**MSMEG_0538 (Regulatory protein, MarR), Mycolicibacterium smegmatis**

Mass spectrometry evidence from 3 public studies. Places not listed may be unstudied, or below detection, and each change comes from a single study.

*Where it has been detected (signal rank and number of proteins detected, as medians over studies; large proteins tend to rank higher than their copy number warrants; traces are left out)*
  cultured cells | no. 2300 of 3600 (3 studies, 710 to 2500)

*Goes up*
  Mycolicibacterium smegmatis mc2155 altRP deletion mutant complemented with altRP in trans cultures vs Mycolicibacterium smegmatis mc2155 altRP operon deletion mutant cultures; altRP complement vs ΔaltRP mutant, both zinc-limited: 54-fold (n=3)
  Mycolicibacterium smegmatis MC2 155 cultures grown in 7H9 medium; heat shock 45 °C for 3 h vs 37 °C, wild type: 2.8-fold (n=3)

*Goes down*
  Mycolicibacterium smegmatis mc2155 altRP operon deletion mutant cultures vs Mycolicibacterium smegmatis mc2155 wild-type cultures; ΔaltRP mutant vs wild type, both zinc-limited: 46-fold (n=3)